# Haloferax volcanii cbiF (cobalt-precorrin-4 C11-methyltransferase)

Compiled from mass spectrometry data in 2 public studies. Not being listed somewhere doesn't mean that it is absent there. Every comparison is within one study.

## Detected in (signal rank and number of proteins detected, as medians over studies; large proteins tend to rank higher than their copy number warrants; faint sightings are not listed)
- cultured cells | rank 220 of 2200 (1 study)

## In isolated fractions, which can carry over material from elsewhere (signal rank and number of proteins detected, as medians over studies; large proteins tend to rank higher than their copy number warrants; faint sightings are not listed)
- cultured cells, soluble fraction | rank 280 of 2200 (1 study)
- cultured cells, membranes | rank 440 of 2200 (1 study)